Title: Canis lupus PBXIP1 (PBX homeobox interacting protein 1)

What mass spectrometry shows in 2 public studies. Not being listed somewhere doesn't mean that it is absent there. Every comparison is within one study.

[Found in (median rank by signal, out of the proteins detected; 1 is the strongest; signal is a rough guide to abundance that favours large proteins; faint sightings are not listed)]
- endothelial colony-forming cells  rank 4600 of 7200 (1 study)

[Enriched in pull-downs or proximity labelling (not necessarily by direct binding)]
- claudin 10b pull-down vs GFP alone — anti-GFP pull-downs from MDCK-C7 cells expressing tagged human claudins or GFP — 6.2x (n=4)
- claudin 12 pull-down vs GFP alone — anti-GFP pull-downs from MDCK-C7 cells expressing tagged human claudins or GFP — 2.3x (n=4)